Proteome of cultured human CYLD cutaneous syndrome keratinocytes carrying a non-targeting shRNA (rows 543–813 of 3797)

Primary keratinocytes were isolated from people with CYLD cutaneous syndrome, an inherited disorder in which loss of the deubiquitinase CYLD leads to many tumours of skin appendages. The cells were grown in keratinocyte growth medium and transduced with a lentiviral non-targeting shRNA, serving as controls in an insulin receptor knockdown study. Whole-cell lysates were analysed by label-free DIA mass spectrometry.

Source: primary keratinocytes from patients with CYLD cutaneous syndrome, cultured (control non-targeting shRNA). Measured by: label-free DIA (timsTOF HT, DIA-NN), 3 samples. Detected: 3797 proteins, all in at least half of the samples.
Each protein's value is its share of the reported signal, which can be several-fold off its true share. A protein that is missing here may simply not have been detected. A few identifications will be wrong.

NUDC (Nuclear migration protein nudC): 0.026%; PSMA1 (Proteasome subunit alpha type-1): 0.026%; RNH1 (Ribonuclease inhibitor): 0.026%; PABPC4 (Polyadenylate-binding protein 4): 0.026%; UBA6 (Ubiquitin-like modifier-activating enzyme 6): 0.025%; HSPA4 (Heat shock 70 kDa protein 4): 0.025%; HNRNPAB (Heterogeneous nuclear ribonucleoprotein A/B): 0.025%; CTNNB1 (Catenin beta-1): 0.025%; AP2B1 (AP-2 complex subunit beta): 0.025%; HADH (Hydroxyacyl-coenzyme A dehydrogenase, mitochondrial): 0.025%; ALDH7A1 (Alpha-aminoadipic semialdehyde dehydrogenase): 0.025%; DDX17 (Probable ATP-dependent RNA helicase DDX17): 0.025%; ERP29 (Endoplasmic reticulum resident protein 29): 0.025%; S100A10 (Protein S100-A10): 0.025%; PDHA1 (Pyruvate dehydrogenase E1 component subunit alpha, somatic form, mitochondrial): 0.025%; KARS1 (Lysine--tRNA ligase): 0.025%; SEC31A (Protein transport protein Sec31A): 0.025%; MAT2A (S-adenosylmethionine synthase isoform type-2): 0.025%.
CA2 (Carbonic anhydrase 2): 0.025%; LSS (Lanosterol synthase): 0.025%; PPP1CB (Serine/threonine-protein phosphatase PP1-beta catalytic subunit): 0.025%; RIOX1 (Ribosomal oxygenase 1): 0.024%; DHX15 (ATP-dependent RNA helicase DHX15): 0.024%; CAND1 (Cullin-associated NEDD8-dissociated protein 1): 0.024%; UBE2N (Ubiquitin-conjugating enzyme E2 N): 0.024%; GBE1 (1,4-alpha-glucan-branching enzyme): 0.024%; PKP3 (Plakophilin-3): 0.024%; PFKL (ATP-dependent 6-phosphofructokinase, liver type): 0.024%; PPP2R1A (Serine/threonine-protein phosphatase 2A 65 kDa regulatory subunit A alpha isoform): 0.024%; AP1B1 (AP-1 complex subunit beta-1): 0.024%; APEX1 (DNA repair nuclease/redox regulator APEX1): 0.024%; HDLBP (Vigilin): 0.024%; DECR1 (2,4-dienoyl-CoA reductase [(3E)-enoyl-CoA-producing], mitochondrial): 0.024%; RTCB (RNA-splicing ligase RtcB homolog): 0.024%; PSMC1 (26S proteasome regulatory subunit 4): 0.024%; TMED9 (Transmembrane emp24 domain-containing protein 9): 0.023%.
ARPC1A (Actin-related protein 2/3 complex subunit 1A): 0.023%; SNX3 (Sorting nexin-3): 0.023%; CCDC47 (PAT complex subunit CCDC47): 0.023%; HSD17B10 (3-hydroxyacyl-CoA dehydrogenase type-2): 0.023%; ACTR2 (Actin-related protein 2): 0.023%; SPTBN1 (Spectrin beta chain, non-erythrocytic 1): 0.023%; EIF4E (Eukaryotic translation initiation factor 4E): 0.023%; SURF4 (Surfeit locus protein 4): 0.023%; RBM3 (RNA-binding protein 3): 0.023%; PLOD1 (Procollagen-lysine,2-oxoglutarate 5-dioxygenase 1): 0.023%; SEC22B (Vesicle-trafficking protein SEC22b): 0.023%; ACAA2 (3-ketoacyl-CoA thiolase, mitochondrial): 0.023%; KHSRP (Far upstream element-binding protein 2): 0.023%; STMN1 (Stathmin): 0.023%; PHGDH (D-3-phosphoglycerate dehydrogenase): 0.023%; PSMD1 (26S proteasome non-ATPase regulatory subunit 1): 0.023%; DNAJB1 (DnaJ homolog subfamily B member 1): 0.023%; NIPSNAP1 (Protein NipSnap homolog 1): 0.023%.
PAWR (PRKC apoptosis WT1 regulator protein): 0.023%; LEMD2 (LEM domain-containing protein 2): 0.023%; ARF4 (ADP-ribosylation factor 4): 0.023%; FKBP3 (Peptidyl-prolyl cis-trans isomerase FKBP3): 0.023%; ACSL3 (Fatty acid CoA ligase Acsl3): 0.023%; PARP1 (Poly [ADP-ribose] polymerase 1): 0.023%; COMT (Catechol O-methyltransferase): 0.023%; ST13 (Hsc70-interacting protein): 0.022%; IMMT (MICOS complex subunit MIC60): 0.022%; DBN1 (Drebrin): 0.022%; TRIP6 (Thyroid receptor-interacting protein 6): 0.022%; ATL3 (Atlastin-3): 0.022%; PSMB4 (Proteasome subunit beta type-4): 0.022%; MPZL1 (Myelin protein zero-like protein 1): 0.022%; RNPEP (Aminopeptidase B): 0.022%; BLVRB (Flavin reductase (NADPH)): 0.022%; COPG1 (Coatomer subunit gamma-1): 0.022%; PSMA2 (Proteasome subunit alpha type-2): 0.022%.
SSB (Lupus La protein): 0.022%; SYNPO2 (Synaptopodin-2): 0.022%; MYO1B (Unconventional myosin-Ib): 0.022%; DLST (Dihydrolipoyllysine-residue succinyltransferase component of 2-oxoglutarate dehydrogenase complex, mitochondrial): 0.022%; GART (Trifunctional purine biosynthetic protein adenosine-3): 0.022%; CYFIP1 (Cytoplasmic FMR1-interacting protein 1): 0.022%; CNN3 (Calponin-3): 0.022%; HSD17B12 (Very-long-chain 3-oxoacyl-CoA reductase): 0.022%; PRDX4 (Peroxiredoxin-4): 0.022%; OLA1 (Obg-like ATPase 1): 0.022%; LMAN2 (Vesicular integral-membrane protein VIP36): 0.022%; LRPPRC (Leucine-rich PPR motif-containing protein, mitochondrial): 0.022%; PPP1R12A (Protein phosphatase 1 regulatory subunit 12A): 0.021%; ANP32A (Acidic leucine-rich nuclear phosphoprotein 32 family member A): 0.021%; ACADVL (Very long-chain specific acyl-CoA dehydrogenase, mitochondrial): 0.021%; GAA (Lysosomal alpha-glucosidase): 0.021%; ALYREF (THO complex subunit 4): 0.021%; COL6A2 (Collagen alpha-2(VI) chain): 0.021%.
PSMC3 (26S proteasome regulatory subunit 6A): 0.021%; LPP (Lipoma-preferred partner): 0.021%; H1-2 (Histone H1.2): 0.021%; SLC25A1 (Tricarboxylate transport protein, mitochondrial): 0.021%; ETF1 (Eukaryotic peptide chain release factor subunit 1): 0.021%; RUVBL1 (RuvB-like 1): 0.021%; PSMC5 (26S proteasome regulatory subunit 8): 0.021%; ARL8B (ADP-ribosylation factor-like protein 8B): 0.021%; SAMM50 (Sorting and assembly machinery component 50 homolog): 0.021%; GSS (Glutathione synthetase): 0.021%; LRRC47 (Leucine-rich repeat-containing protein 47): 0.021%; ATP6V1E1 (V-type proton ATPase subunit E 1): 0.021%; IMPDH2 (Inosine-5'-monophosphate dehydrogenase 2): 0.021%; TECR (Very-long-chain enoyl-CoA reductase): 0.021%; METAP1 (Methionine aminopeptidase 1): 0.02%; HNRNPUL2 (Heterogeneous nuclear ribonucleoprotein U-like protein 2): 0.02%; SLC25A24 (Mitochondrial adenyl nucleotide antiporter SLC25A24): 0.02%; NNT (NAD(P) transhydrogenase, mitochondrial): 0.02%.
FKBP9 (Peptidyl-prolyl cis-trans isomerase FKBP9): 0.02%; ALDH9A1 (4-trimethylaminobutyraldehyde dehydrogenase): 0.02%; BTF3 (Transcription factor BTF3): 0.02%; SH3GL1 (Endophilin-A2): 0.02%; PSMC4 (26S proteasome regulatory subunit 6B): 0.02%; PRKAR1A (cAMP-dependent protein kinase type I-alpha regulatory subunit): 0.02%; ERP44 (Endoplasmic reticulum resident protein 44): 0.02%; UBE2V2 (Ubiquitin-conjugating enzyme E2 variant 2): 0.02%; PSMD6 (26S proteasome non-ATPase regulatory subunit 6): 0.02%; KPNA4 (Importin subunit alpha-3): 0.02%; RALY (RNA-binding protein Raly): 0.02%; CRYAB (Alpha-crystallin B chain): 0.02%; DHCR24 (Delta(24)-sterol reductase): 0.02%; CPSF6 (Cleavage and polyadenylation specificity factor subunit 6): 0.02%; EIF2S3 (Eukaryotic translation initiation factor 2 subunit 3): 0.02%; SUGT1 (Protein SGT1 homolog): 0.02%; TAP2 (Antigen peptide transporter 2): 0.02%; NDUFV1 (NADH dehydrogenase [ubiquinone] flavoprotein 1, mitochondrial): 0.02%.
PCNA (Proliferating cell nuclear antigen): 0.02%; NUTF2 (Nuclear transport factor 2): 0.02%; CD9 (CD9 antigen): 0.02%; EMD (Emerin): 0.019%; ERLIN2 (Erlin-2): 0.019%; PITPNB (Phosphatidylinositol transfer protein beta isoform): 0.019%; BSG (Basigin): 0.019%; UBE2M (NEDD8-conjugating enzyme Ubc12): 0.019%; ATP5PB (ATP synthase peripheral stalk subunit b, mitochondrial): 0.019%; ETFB (Electron transfer flavoprotein subunit beta): 0.019%; ATP5F1E (ATP synthase F(1) complex subunit epsilon, mitochondrial): 0.019%; NIPSNAP2 (Protein NipSnap homolog 2): 0.019%; FKBP4 (Peptidyl-prolyl cis-trans isomerase FKBP4): 0.019%; CAPNS1 (Calpain small subunit 1): 0.019%; LAP3 (Cytosol aminopeptidase): 0.019%; RAB5B (Ras-related protein Rab-5B): 0.019%; ALDH18A1 (Delta-1-pyrroline-5-carboxylate synthase): 0.019%; TARDBP (TAR DNA-binding protein 43): 0.019%.
NUMA1 (Nuclear mitotic apparatus protein 1): 0.019%; TFRC (Transferrin receptor protein 1): 0.019%; TLN2 (Talin-2): 0.019%; PPP1R12B (Protein phosphatase 1 regulatory subunit 12B): 0.019%; MARCKS (Myristoylated alanine-rich C-kinase substrate): 0.019%; ELOVL1 (Very long chain fatty acid elongase 1): 0.019%; ACOT7 (Cytosolic acyl coenzyme A thioester hydrolase): 0.019%; HSD17B4 (Peroxisomal multifunctional enzyme type 2): 0.019%; TPT1 (Translationally-controlled tumor protein): 0.019%; SRC (Proto-oncogene tyrosine-protein kinase Src): 0.019%; PSMD11 (26S proteasome non-ATPase regulatory subunit 11): 0.019%; ABCE1 (ATP-binding cassette sub-family E member 1): 0.018%; CTNND1 (Catenin delta-1): 0.018%; RAB5A (Ras-related protein Rab-5A): 0.018%; EIF3D (Eukaryotic translation initiation factor 3 subunit D): 0.018%; EIF4B (Eukaryotic translation initiation factor 4B): 0.018%; RALYL (RNA-binding Raly-like protein): 0.018%; EWSR1 (RNA-binding protein EWS): 0.018%.
DIP2B (Disco-interacting protein 2 homolog B): 0.018%; HMGB2 (High mobility group protein B2): 0.018%; ACOX1 (Peroxisomal acyl-coenzyme A oxidase 1): 0.018%; WARS1 (Tryptophan--tRNA ligase, cytoplasmic): 0.018%; VAPA (Vesicle-associated membrane protein-associated protein A): 0.018%; IVD (Isovaleryl-CoA dehydrogenase, mitochondrial): 0.018%; PGRMC1 (Membrane-associated progesterone receptor component 1): 0.018%; TFG (Protein TFG): 0.018%; KCTD12 (BTB/POZ domain-containing protein KCTD12): 0.018%; VARS1 (Valine--tRNA ligase): 0.018%; PSMA5 (Proteasome subunit alpha type-5): 0.018%; YARS1 (Tyrosine--tRNA ligase, cytoplasmic): 0.018%; MYADM (Myeloid-associated differentiation marker): 0.018%; HNRNPR (Heterogeneous nuclear ribonucleoprotein R): 0.018%; VAMP8 (Vesicle-associated membrane protein 8): 0.018%; SUCLG1 (Succinate--CoA ligase [ADP/GDP-forming] subunit alpha, mitochondrial): 0.018%; TAPBP (Tapasin): 0.018%; HNRNPH3 (Heterogeneous nuclear ribonucleoprotein H3): 0.018%.
BLVRA (Biliverdin reductase A): 0.018%; BCAP31 (B-cell receptor-associated protein 31): 0.018%; XPO1 (Exportin-1): 0.018%; SEC23A (Protein transport protein Sec23A): 0.018%; MGST1 (Microsomal glutathione S-transferase 1): 0.018%; GNAI2 (Guanine nucleotide-binding protein G(i) subunit alpha-2): 0.018%; CSTB (Cystatin-B): 0.017%; PDLIM4 (PDZ and LIM domain protein 4): 0.017%; HSPH1 (Heat shock protein 105 kDa): 0.017%; RAB18 (Ras-related protein Rab-18): 0.017%; TAF15 (TATA-binding protein-associated factor 2N): 0.017%; GSPT1 (Eukaryotic peptide chain release factor GTP-binding subunit ERF3A): 0.017%; CAD (Multifunctional protein CAD): 0.017%; GOT1 (Aspartate aminotransferase, cytoplasmic): 0.017%; CALML3 (Calmodulin-like protein 3): 0.017%; EFTUD2 (116 kDa U5 small nuclear ribonucleoprotein component): 0.017%; FXR1 (RNA-binding protein FXR1): 0.017%; ILF2 (Interleukin enhancer-binding factor 2): 0.017%.
NCKAP1 (Nck-associated protein 1): 0.017%; MAGT1 (Dolichyl-diphosphooligosaccharide--protein glycosyltransferase subunit MAGT1): 0.017%; SPTAN1 (Spectrin alpha chain, non-erythrocytic 1): 0.017%; CSDE1 (Cold shock domain-containing protein E1): 0.017%; CPNE1 (Copine-1): 0.017%; PTTG1IP (Pituitary tumor-transforming gene 1 protein-interacting protein): 0.017%; FDPS (Farnesyl pyrophosphate synthase): 0.017%; SFXN3 (Sideroflexin-3): 0.017%; RPL36AL (Ribosomal protein eL42-like): 0.017%; CCDC124 (Coiled-coil domain-containing protein 124): 0.017%; GARS1 (Glycine--tRNA ligase): 0.017%; PRKACA (cAMP-dependent protein kinase catalytic subunit alpha): 0.017%; PTPN11 (Tyrosine-protein phosphatase non-receptor type 11): 0.017%; FBL (rRNA 2'-O-methyltransferase fibrillarin): 0.017%; DCTN2 (Dynactin subunit 2): 0.017%; CRYZ (Quinone oxidoreductase): 0.017%; CDC37 (Hsp90 co-chaperone Cdc37): 0.017%; UGDH (UDP-glucose 6-dehydrogenase): 0.017%.
EIF3B (Eukaryotic translation initiation factor 3 subunit B): 0.017%; ARPC3 (Actin-related protein 2/3 complex subunit 3): 0.017%; DAB2IP (Disabled homolog 2-interacting protein): 0.017%; GFUS (GDP-L-fucose synthase): 0.017%; RCC2 (Protein RCC2): 0.017%; NUCKS1 (Nuclear ubiquitous casein and cyclin-dependent kinase substrate 1): 0.017%; RBBP4 (Histone-binding protein RBBP4): 0.017%; PSMD12 (26S proteasome non-ATPase regulatory subunit 12): 0.017%; VAPB (Vesicle-associated membrane protein-associated protein B/C): 0.017%; TRAM1 (Translocating chain-associated membrane protein 1): 0.017%; USP14 (Ubiquitin carboxyl-terminal hydrolase 14): 0.017%; ACOT9 (Acyl-coenzyme A thioesterase 9, mitochondrial): 0.017%; MAPK1 (Mitogen-activated protein kinase 1): 0.017%; GSTO1 (Glutathione S-transferase omega-1): 0.017%; CAPRIN1 (Caprin-1): 0.016%; MT-CO2 (Cytochrome c oxidase subunit 2): 0.016%; MYH10 (Myosin-10): 0.016%; PRRC1 (Protein PRRC1): 0.016%.
S100A11 (Protein S100-A11): 0.016%; AKR1A1 (Aldo-keto reductase family 1 member A1): 0.016%; ALDH3A2 (Aldehyde dehydrogenase family 3 member A2): 0.016%; PSMD7 (26S proteasome non-ATPase regulatory subunit 7): 0.016%; SAR1A (Small COPII coat GTPase SAR1A): 0.016%; DDX1 (ATP-dependent RNA helicase DDX1): 0.016%; GLUD1 (Glutamate dehydrogenase 1, mitochondrial): 0.016%; PSMB1 (Proteasome subunit beta type-1): 0.016%; SEC61A1 (Protein transport protein Sec61 subunit alpha isoform 1): 0.016%; CHCHD3 (MICOS complex subunit MIC19): 0.016%; AP2S1 (AP-2 complex subunit sigma): 0.016%; EIF3G (Eukaryotic translation initiation factor 3 subunit G): 0.016%; MBNL1 (Muscleblind-like protein 1): 0.016%; IFI16 (Gamma-interferon-inducible protein 16): 0.016%; IARS1 (Isoleucine--tRNA ligase, cytoplasmic): 0.016%; ARL6IP5 (PRA1 family protein 3): 0.016%; PGM3 (Phosphoacetylglucosamine mutase): 0.016%; PDHB (Pyruvate dehydrogenase E1 component subunit beta, mitochondrial): 0.016%.
CSRP2 (Cysteine and glycine-rich protein 2): 0.016%; TXNL1 (Thioredoxin-like protein 1): 0.016%; ADRM1 (Proteasomal ubiquitin receptor ADRM1): 0.016%; PSMD3 (26S proteasome non-ATPase regulatory subunit 3): 0.016%; HARS1 (Histidine--tRNA ligase, cytoplasmic): 0.016%; THRAP3 (Thyroid hormone receptor-associated protein 3): 0.016%; SNRPD1 (Small nuclear ribonucleoprotein Sm D1): 0.016%; NUP214 (Nuclear pore complex protein Nup214): 0.016%; GNS (N-acetylglucosamine-6-sulfatase): 0.016%; SAFB (Scaffold attachment factor B1): 0.016%; MTHFS (5-formyltetrahydrofolate cyclo-ligase): 0.016%; CEP170B (Centrosomal protein of 170 kDa protein B): 0.015%; CPNE3 (Copine-3): 0.015%; CAVIN3 (Caveolae-associated protein 3): 0.015%; STT3A (Dolichyl-diphosphooligosaccharide--protein glycosyltransferase subunit STT3A): 0.015%; PTMS (Parathymosin): 0.015%; SNRPD3 (Small nuclear ribonucleoprotein Sm D3): 0.015%; AIFM1 (Apoptosis-inducing factor 1, mitochondrial): 0.015%.
AIMP1 (Aminoacyl tRNA synthase complex-interacting multifunctional protein 1): 0.015%.